Bacillus subtilis yjgD Uncharacterized protein YjgD

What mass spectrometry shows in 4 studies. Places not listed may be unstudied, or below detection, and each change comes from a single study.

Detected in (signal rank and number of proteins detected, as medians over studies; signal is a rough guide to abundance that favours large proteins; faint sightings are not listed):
pellicle biofilm	#1700 of 2500 (1 study)

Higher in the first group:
Bacillus subtilis strain 168 (KM0) cells grown in mineral salt medium; 75 g/L surfactin (10 min) vs untreated: quantified only in surfactin 10 min (n=3)
Bacillus subtilis PY79 wild-type cells; 3% ethanol (60 min) vs untreated: 29x (n=3)
Bacillus subtilis PY79 cells with clean deletion of rsbRA-rsbS and all other stressosome components; 3% ethanol (60 min) vs untreated, in stressosome deletion strain: quantified only in Deletion ethanol (n=3)
Bacillus subtilis PY79 cells with stop codons in rsbRA and rsbS and deletion of other stressosome components; 3% ethanol (60 min) vs untreated, in rsbRA/rsbS stop-codon strain: quantified only in Stop ethanol (n=3)
Bacillus subtilis cultures grown in LB medium at 37 °C; 15 min at 54 °C vs before heat shock, wild type: 9.3x (n=3)
Bacillus subtilis cultures grown in LB medium at 37 °C; 30 min at 54 °C vs before heat shock, wild type: 13x (n=3)
Bacillus subtilis cultures grown in LB medium at 37 °C; 60 min at 54 °C vs before heat shock, wild type: 7.4x (n=3)
Bacillus subtilis 168 cells grown in LB; transition phase vs late exponential phase, wild type: 4.5x (n=4)
Bacillus subtilis 168 cells grown in LB; transition phase vs late exponential phase, (p)ppGpp0 mutant: 11x (n=4)

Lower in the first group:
pellicle biofilm of Bacillus subtilis NCIB 3610; 32 h vs 8 h of biofilm growth: 24x (n=3)